== Schizosaccharomyces pombe ctf1 Cleavage and termination factor 1 ==

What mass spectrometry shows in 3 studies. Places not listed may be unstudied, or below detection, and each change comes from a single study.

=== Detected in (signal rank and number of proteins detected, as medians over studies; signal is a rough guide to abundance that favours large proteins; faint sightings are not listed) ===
• cultured cells  rank 2400 of 3600 (1 study)

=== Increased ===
• phosphate-free medium for 8 h vs before starvation [Schizosaccharomyces pombe whole-cell lysates]: 1.4-fold
• phosphate-free medium for 12 h vs before starvation [Schizosaccharomyces pombe whole-cell lysates]: 1.6-fold
• phosphate-free medium for 24 h vs before starvation [Schizosaccharomyces pombe whole-cell lysates]: 1.8-fold

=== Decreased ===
• phosphate starvation for 12 h vs phosphate-replete medium [culture medium of Schizosaccharomyces pombe cells grown in defined synthetic medium for 12 h]: 1.5-fold (n=3)